== Protein abundance in Escherichia coli cultures before and during bacteriophage T7 infection (rows 1–272 of 2725) ==

Escherichia coli K-12 cultures were infected with bacteriophage T7 and harvested at several times after infection, alongside uninfected cells. Whole-cell proteins were digested, TMT-labelled and fractionated to measure the full proteome. This proteome accompanies a study of the T7 protein kinase encoded by gene 0.7, which was previously thought to modify only a few host factors but in fact phosphorylates a very large number of host and phage proteins early in infection and weakens bacterial anti-phage defence systems. Uninfected and infected samples are pooled here, so the ranking reflects the combined material.

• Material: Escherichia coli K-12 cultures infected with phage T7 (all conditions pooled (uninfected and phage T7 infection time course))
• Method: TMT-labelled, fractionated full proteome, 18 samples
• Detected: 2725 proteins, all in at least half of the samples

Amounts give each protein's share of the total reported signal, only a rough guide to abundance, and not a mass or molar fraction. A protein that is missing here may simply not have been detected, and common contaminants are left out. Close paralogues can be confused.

Rank,Gene name,Protein id,Protein,Amount (%)
1,tufB,P0CE48,Elongation factor Tu 2,3.7
2,rpsA,P0AG67,Small ribosomal subunit protein bS1,2.3
3,ompC,P06996,Outer membrane porin C,1.9
4,rplL,P0A7K2,Large ribosomal subunit protein bL12,1.9
5,fusA,P0A6M8,Elongation factor G,1.7
6,rplB,P60422,Large ribosomal subunit protein uL2,1.3
7,rplA,P0A7L0,Large ribosomal subunit protein uL1,1.3
8,tig,P0A850,Trigger factor,1.2
9,aceE,P0AFG8,Pyruvate dehydrogenase E1 component,1.2
10,tsf,P0A6P1,Elongation factor Ts,1.2
11,ompA,P0A910,Outer membrane protein A,1.1
12,gapA,P0A9B2,Glyceraldehyde-3-phosphate dehydrogenase A,1.1
13,rplC,P60438,Large ribosomal subunit protein uL3,1
14,groEL,P0A6F5,Chaperonin GroEL,0.99
15,rpsC,P0A7V3,Small ribosomal subunit protein uS3,0.94
16,dnaK,P0A6Y8,Chaperone protein DnaK,0.92
17,rpsE,P0A7W1,Small ribosomal subunit protein uS5,0.87
18,rpsB,P0A7V0,Small ribosomal subunit protein uS2,0.86
19,rpoC,P0A8T7,DNA-directed RNA polymerase subunit beta',0.86
20,rpsD,P0A7V8,Small ribosomal subunit protein uS4,0.83
21,rplI,P0A7R1,Large ribosomal subunit protein bL9,0.81
22,rpsI,P0A7X3,Small ribosomal subunit protein uS9,0.8
23,rplE,P62399,Large ribosomal subunit protein uL5,0.79
24,rpoB,P0A8V2,DNA-directed RNA polymerase subunit beta,0.77
25,rplM,P0AA10,Large ribosomal subunit protein uL13,0.76
26,rplK,P0A7J7,Large ribosomal subunit protein uL11,0.75
27,rpsG,P02359,Small ribosomal subunit protein uS7,0.72
28,rplF,P0AG55,Large ribosomal subunit protein uL6,0.7
29,eno,P0A6P9,Enolase,0.66
30,rpsH,P0A7W7,Small ribosomal subunit protein uS8,0.59
31,rplD,P60723,Large ribosomal subunit protein uL4,0.58
32,rpsM,P0A7S9,Small ribosomal subunit protein uS13,0.56
33,rplS,P0A7K6,Large ribosomal subunit protein bL19,0.55
34,rplV,P61175,Large ribosomal subunit protein uL22,0.52
35,aceF,P06959,Dihydrolipoyllysine-residue acetyltransferase component of pyruvate dehydrogenase complex,0.52
36,rplO,P02413,Large ribosomal subunit protein uL15,0.51
37,rplJ,P0A7J3,Large ribosomal subunit protein uL10,0.5
38,rplY,P68919,Large ribosomal subunit protein bL25,0.49
39,rplX,P60624,Large ribosomal subunit protein uL24,0.49
40,infB,P0A705,Translation initiation factor IF-2,0.48
41,atpA,P0ABB0,ATP synthase subunit alpha,0.47
42,lpdA,P0A9P0,Dihydrolipoyl dehydrogenase,0.46
43,acpP,P0A6A8,Acyl carrier protein,0.46
44,rplT,P0A7L3,Large ribosomal subunit protein bL20,0.44
45,rpsS,P0A7U3,Small ribosomal subunit protein uS19,0.43
46,rplQ,P0AG44,Large ribosomal subunit protein bL17,0.43
47,ppa,P0A7A9,Inorganic pyrophosphatase,0.42
48,10,P19726,Major capsid protein,0.41
49,atpD,P0ABB4,ATP synthase subunit beta,0.41
50,hns,P0ACF8,DNA-binding protein H-NS,0.39
51,cspE,P0A972,Cold shock-like protein CspE,0.38
52,rplU,P0AG48,Large ribosomal subunit protein bL21,0.37
53,htpG,P0A6Z3,Chaperone protein HtpG,0.36
54,rpsJ,P0A7R5,Small ribosomal subunit protein uS10,0.35
55,ompF,P02931,Outer membrane porin F,0.34
56,rplR,P0C018,Large ribosomal subunit protein uL18,0.34
57,pykF,P0AD61,Pyruvate kinase I,0.33
58,rplN,P0ADY3,Large ribosomal subunit protein uL14,0.33
59,rpsT,P0A7U7,Small ribosomal subunit protein bS20,0.32
60,pgk,P0A799,Phosphoglycerate kinase,0.32
61,rpoA,P0A7Z4,DNA-directed RNA polymerase subunit alpha,0.32
62,rpsU,P68679,Small ribosomal subunit protein bS21,0.3
63,rpsF,P02358,Small ribosomal subunit protein bS6,0.3
64,pnp,P05055,Polyribonucleotide nucleotidyltransferase,0.3
65,fabA,P0A6Q3,3-hydroxydecanoyl-[acyl-carrier-protein] dehydratase,0.29
66,ptsI,P08839,Phosphoenolpyruvate-protein phosphotransferase,0.28
67,rplP,P0ADY7,Large ribosomal subunit protein uL16,0.28
68,talB,P0A870,Transaldolase B,0.28
69,ahpC,P0AE08,Alkyl hydroperoxide reductase C,0.28
70,rpsL,P0A7S3,Small ribosomal subunit protein uS12,0.28
71,rpsN,P0AG59,Small ribosomal subunit protein uS14,0.27
72,pheT,P07395,Phenylalanine--tRNA ligase beta subunit,0.27
73,rpsP,P0A7T3,Small ribosomal subunit protein bS16,0.27
74,deaD,P0A9P6,ATP-dependent RNA helicase DeaD,0.27
75,sodA,P00448,Superoxide dismutase [Mn],0.26
76,rho,P0AG30,Transcription termination factor Rho,0.26
77,alaS,P00957,Alanine--tRNA ligase,0.25
78,iscS,P0A6B7,Cysteine desulfurase IscS,0.25
79,pflB,P09373,Formate acetyltransferase 1,0.25
80,hupA,P0ACF0,DNA-binding protein HU-alpha,0.25
81,rpsK,P0A7R9,Small ribosomal subunit protein uS11,0.24
82,glyS,P00961,Glycine--tRNA ligase beta subunit,0.24
83,crr,P69783,PTS system glucose-specific EIIA component,0.24
84,acnB,P36683,Aconitate hydratase B,0.24
85,tktA,P27302,Transketolase 1,0.23
86,fbaA,P0AB71,Fructose-bisphosphate aldolase class 2,0.23
87,adhE,P0A9Q7,Bifunctional aldehyde-alcohol dehydrogenase AdhE,0.23
88,rpmB,P0A7M2,Large ribosomal subunit protein bL28,0.23
89,rpsR,P0A7T7,Small ribosomal subunit protein bS18,0.23
90,malE,P0AEX9,Maltose/maltodextrin-binding periplasmic protein,0.23
91,tnaA,P0A853,Tryptophanase,0.23
92,lysS,P0A8N3,Lysine--tRNA ligase,0.23
93,rbsB,P02925,Ribose import binding protein RbsB,0.23
94,hslU,P0A6H5,ATP-dependent protease ATPase subunit HslU,0.22
95,gnd,P00350,"6-phosphogluconate dehydrogenase, decarboxylating",0.22
96,leuS,P07813,Leucine--tRNA ligase,0.22
97,valS,P07118,Valine--tRNA ligase,0.21
98,infC,P0A707,Translation initiation factor IF-3,0.21
99,cspA,P0A9X9,Cold shock protein CspA,0.21
100,pyrG,P0A7E5,CTP synthase,0.2
101,aspS,P21889,Aspartate--tRNA ligase,0.2
102,nusA,P0AFF6,Transcription termination/antitermination protein NusA,0.2
103,ackA,P0A6A3,Acetate kinase,0.2
104,groES,P0A6F9,Co-chaperonin GroES,0.2
105,thrS,P0A8M3,Threonine--tRNA ligase,0.19
106,pta,P0A9M8,Phosphate acetyltransferase,0.19
107,rpsO,P0ADZ4,Small ribosomal subunit protein uS15,0.19
108,bipA,P0DTT0,Large ribosomal subunit assembly factor BipA,0.18
109,ompX,P0A917,Outer membrane protein X,0.18
110,sucA,P0AFG3,2-oxoglutarate dehydrogenase E1 component,0.18
111,rplW,P0ADZ0,Large ribosomal subunit protein uL23,0.18
112,guaA,P04079,GMP synthase [glutamine-hydrolyzing],0.18
113,metG,P00959,Methionine--tRNA ligase,0.18
114,ileS,P00956,Isoleucine--tRNA ligase,0.17
115,deoD,P0ABP8,Purine nucleoside phosphorylase DeoD-type,0.17
116,gyrA,P0AES4,DNA gyrase subunit A,0.17
117,glpK,P0A6F3,Glycerol kinase,0.17
118,icd,P08200,Isocitrate dehydrogenase [NADP],0.16
119,lon,P0A9M0,Lon protease,0.16
120,accC,P24182,Biotin carboxylase,0.16
121,clpB,P63284,Chaperone protein ClpB,0.16
122,adk,P69441,Adenylate kinase,0.16
123,glpD,P13035,Aerobic glycerol-3-phosphate dehydrogenase,0.16
124,rpmE,P0A7M9,Large ribosomal subunit protein bL31,0.16
125,2.5,P03696,Single-stranded DNA-binding protein,0.16
126,proS,P16659,Proline--tRNA ligase,0.16
127,deoC,P0A6L0,Deoxyribose-phosphate aldolase,0.15
128,guaB,P0ADG7,Inosine-5'-monophosphate dehydrogenase,0.15
129,serS,P0A8L1,Serine--tRNA ligase,0.15
130,bamA,P0A940,Outer membrane protein assembly factor BamA,0.15
131,grpE,P09372,Protein GrpE,0.15
132,pckA,P22259,Phosphoenolpyruvate carboxykinase (ATP),0.14
133,ftsZ,P0A9A6,Cell division protein FtsZ,0.14
134,ettA,P0A9W3,Energy-dependent translational throttle protein EttA,0.14
135,fkpA,P45523,FKBP-type peptidyl-prolyl cis-trans isomerase FkpA,0.14
136,sucC,P0A836,Succinate--CoA ligase [ADP-forming] subunit beta,0.14
137,pgi,P0A6T1,Glucose-6-phosphate isomerase,0.14
138,rpmD,P0AG51,Large ribosomal subunit protein uL30,0.14
139,fabB,P0A953,3-oxoacyl-[acyl-carrier-protein] synthase 1,0.14
140,nrdA,P00452,Ribonucleoside-diphosphate reductase 1 subunit alpha,0.14
141,1.3,P00969,DNA ligase,0.13
142,mukB,P22523,Chromosome partition protein MukB,0.13
143,gpmA,P62707,"2,3-bisphosphoglycerate-dependent phosphoglycerate mutase",0.13
144,sucB,P0AFG6,Dihydrolipoyllysine-residue succinyltransferase component of 2-oxoglutarate dehydrogenase complex,0.13
145,rapA,P60240,RNA polymerase-associated protein RapA,0.13
146,gyrB,P0AES6,DNA gyrase subunit B,0.13
147,suhB,P0ADG4,Nus factor SuhB,0.13
148,ahpF,P35340,Alkyl hydroperoxide reductase subunit F,0.13
149,frr,P0A805,Ribosome-recycling factor,0.13
150,hupB,P0ACF4,DNA-binding protein HU-beta,0.13
151,rpmF,P0A7N4,Large ribosomal subunit protein bL32,0.13
152,rpmA,P0A7L8,Large ribosomal subunit protein bL27,0.13
153,4.7,P03786,Protein 4.7,0.12
154,secA,P10408,Protein translocase subunit SecA,0.12
155,fruB,P69811,Multiphosphoryl transfer protein,0.12
156,oppA,P23843,Periplasmic oligopeptide-binding protein OppA,0.12
157,purA,P0A7D4,Adenylosuccinate synthetase,0.12
158,zwf,P0AC53,Glucose-6-phosphate 1-dehydrogenase,0.12
159,asnS,P0A8M0,Asparagine--tRNA ligase,0.12
160,ftsH,P0AAI3,ATP-dependent zinc metalloprotease FtsH,0.12
161,mdh,P61889,Malate dehydrogenase,0.11
162,fdoG,P32176,Formate dehydrogenase-O major subunit,0.11
163,fabI,P0AEK4,Enoyl-[acyl-carrier-protein] reductase [NADH] FabI,0.11
164,ychF,P0ABU2,Ribosome-binding ATPase YchF,0.11
165,prfC,P0A7I4,Peptide chain release factor RF3,0.11
166,glmM,P31120,Phosphoglucosamine mutase,0.11
167,fruA,P20966,PTS system fructose-specific EIIB'BC component,0.11
168,atpF,P0ABA0,ATP synthase subunit b,0.11
169,accD,P0A9Q5,Acetyl-coenzyme A carboxylase carboxyl transferase subunit beta,0.11
170,pepN,P04825,Aminopeptidase N,0.11
171,glyA,P0A825,Serine hydroxymethyltransferase,0.11
172,rne,P21513,Ribonuclease E,0.11
173,16,P03726,Peptidoglycan transglycosylase gp16,0.11
174,maoP,P0ADN2,Macrodomain Ori protein,0.11
175,17,P03748,Tail fiber protein,0.11
176,rpmH,P0A7P5,Large ribosomal subunit protein bL34,0.11
177,rpsQ,P0AG63,Small ribosomal subunit protein uS17,0.11
178,mglB,P0AEE5,D-galactose/methyl-galactoside binding periplasmic protein MglB,0.11
179,rpoD,P00579,RNA polymerase sigma factor RpoD,0.11
180,purB,P0AB89,Adenylosuccinate lyase,0.11
181,hldD,P67910,ADP-L-glycero-D-manno-heptose-6-epimerase,0.11
182,rpmC,P0A7M6,Large ribosomal subunit protein uL29,0.11
183,fabG,P0AEK2,3-oxoacyl-[acyl-carrier-protein] reductase FabG,0.11
184,tpx,P0A862,Thiol peroxidase,0.11
185,fruK,P0AEW9,1-phosphofructokinase,0.11
186,atpG,P0ABA6,ATP synthase gamma chain,0.1
187,lamB,P02943,Maltoporin,0.1
188,hflK,P0ABC7,Modulator of FtsH protease HflK,0.1
189,nanA,P0A6L4,N-acetylneuraminate lyase,0.1
190,nuoG,P33602,NADH-quinone oxidoreductase subunit G,0.1
191,glnS,P00962,Glutamine--tRNA ligase,0.1
192,rfbA,P37744,Glucose-1-phosphate thymidylyltransferase 1,0.1
193,3.5,P00806,Endolysin,0.1
194,ptsG,P69786,PTS system glucose-specific EIICB component,0.099
195,metK,P0A817,S-adenosylmethionine synthase,0.099
196,pykA,P21599,Pyruvate kinase II,0.099
197,sdaB,P30744,L-serine dehydratase 2,0.098
198,tolC,P02930,Outer membrane protein TolC,0.098
199,5.5,P03787,Fusion protein 5.5/5.7,0.097
200,gltX,P04805,Glutamate--tRNA ligase,0.096
201,1,P00573,T7 RNA polymerase,0.096
202,dapD,P0A9D8,"2,3,4,5-tetrahydropyridine-2,6-dicarboxylate N-succinyltransferase",0.096
203,sdhA,P0AC41,Succinate dehydrogenase flavoprotein subunit,0.095
204,hisS,P60906,Histidine--tRNA ligase,0.095
205,gatY,P0C8J6,"D-tagatose-1,6-bisphosphate aldolase subunit GatY",0.095
206,ppiB,P23869,Peptidyl-prolyl cis-trans isomerase B,0.094
207,speA,P21170,Biosynthetic arginine decarboxylase,0.094
208,pheS,P08312,Phenylalanine--tRNA ligase alpha subunit,0.094
209,gpmI,P37689,"2,3-bisphosphoglycerate-independent phosphoglycerate mutase",0.093
210,mreB,P0A9X4,Cell shape-determining protein MreB,0.093
211,aspA,P0AC38,Aspartate ammonia-lyase,0.093
212,pepD,P15288,Cytosol non-specific dipeptidase,0.092
213,glpQ,P09394,"Glycerophosphodiester phosphodiesterase, periplasmic",0.092
214,fecA,P13036,Fe(3+) dicitrate transport protein FecA,0.091
215,tyrS,P0AGJ9,Tyrosine--tRNA ligase,0.091
216,yhgF,P46837,Protein YhgF,0.09
217,ptsH,P0AA04,Phosphocarrier protein HPr,0.09
218,prs,P0A717,Ribose-phosphate pyrophosphokinase,0.09
219,ndh,P00393,Type II NADH:quinone oxidoreductase,0.089
220,tpiA,P0A858,Triosephosphate isomerase,0.089
221,ffh,P0AGD7,Signal recognition particle protein,0.089
222,sucD,P0AGE9,Succinate--CoA ligase [ADP-forming] subunit alpha,0.089
223,cysS,P21888,Cysteine--tRNA ligase,0.089
224,argS,P11875,Arginine--tRNA ligase,0.088
225,rnb,P30850,Exoribonuclease 2,0.088
226,malP,P00490,Maltodextrin phosphorylase,0.086
227,map,P0AE18,Methionine aminopeptidase,0.086
228,5,P00581,DNA-directed DNA polymerase,0.085
229,aroK,P0A6D7,Shikimate kinase 1,0.085
230,8,P03728,Portal protein,0.085
231,proQ,P45577,RNA chaperone ProQ,0.085
232,aldA,P25553,Lactaldehyde dehydrogenase,0.085
233,rpoZ,P0A800,DNA-directed RNA polymerase subunit omega,0.085
234,upp,P0A8F0,Uracil phosphoribosyltransferase,0.084
235,tsx,P0A927,Nucleoside-specific channel-forming protein Tsx,0.084
236,glf,P37747,UDP-galactopyranose mutase,0.083
237,skp,P0AEU7,Chaperone protein Skp,0.083
238,der,P0A6P5,GTPase Der,0.083
239,clpX,P0A6H1,ATP-dependent Clp protease ATP-binding subunit ClpX,0.082
240,fhuA,P06971,Ferrichrome outer membrane transporter/phage receptor,0.081
241,accB,P0ABD8,Biotin carboxyl carrier protein of acetyl-CoA carboxylase,0.081
242,prlC,P27298,Oligopeptidase A,0.08
243,lepA,P60785,Elongation factor 4,0.08
244,crp,P0ACJ8,DNA-binding transcriptional dual regulator CRP,0.08
245,fabZ,P0A6Q6,3-hydroxyacyl-[acyl-carrier-protein] dehydratase FabZ,0.08
246,ppiD,P0ADY1,Periplasmic chaperone PpiD,0.08
247,mdoG,P33136,Glucans biosynthesis protein G,0.079
248,prfB,P07012,Peptide chain release factor RF2,0.079
249,accA,P0ABD5,Acetyl-coenzyme A carboxylase carboxyl transferase subunit alpha,0.078
250,topA,P06612,DNA topoisomerase 1,0.078
251,rpmG,P0A7N9,Large ribosomal subunit protein bL33,0.078
252,dacA,P0AEB2,D-alanyl-D-alanine carboxypeptidase DacA,0.077
253,bcp,P0AE52,Peroxiredoxin Bcp,0.076
254,yebC,P0A8A0,Probable transcriptional regulatory protein YebC,0.076
255,yajC,P0ADZ7,Sec translocon accessory complex subunit YajC,0.076
256,prc,P23865,Tail-specific protease,0.076
257,gatZ,P0C8J8,"D-tagatose-1,6-bisphosphate aldolase subunit GatZ",0.076
258,treC,P28904,Trehalose-6-phosphate hydrolase,0.075
259,polA,P00582,DNA polymerase I,0.074
260,ppc,P00864,Phosphoenolpyruvate carboxylase,0.074
261,recA,P0A7G6,Protein RecA,0.074
262,pgm,P36938,Phosphoglucomutase,0.074
263,fumA,P0AC33,"Fumarate hydratase class I, aerobic",0.074
264,udp,P12758,Uridine phosphorylase,0.073
265,surA,P0ABZ6,Chaperone SurA,0.072
266,gltA,P0ABH7,Citrate synthase,0.072
267,glnA,P0A9C5,Glutamine synthetase,0.072
268,trxB,P0A9P4,Thioredoxin reductase,0.071
269,lptD,P31554,LPS-assembly protein LptD,0.071
270,minD,P0AEZ3,Septum site-determining protein MinD,0.071
271,galU,P0AEP3,UTP--glucose-1-phosphate uridylyltransferase,0.07
272,lpp,P69776,Major outer membrane lipoprotein Lpp,0.07

Translation machinery dominates the top of the list: elongation factors Tu, G and Ts, many ribosomal proteins and trigger factor, together with the outer membrane porins OmpC and OmpA and glycolytic and pyruvate dehydrogenase enzymes. The T7 major capsid protein (gene 10 product) ranks among the most abundant proteins even though uninfected and early time points are included in the pool.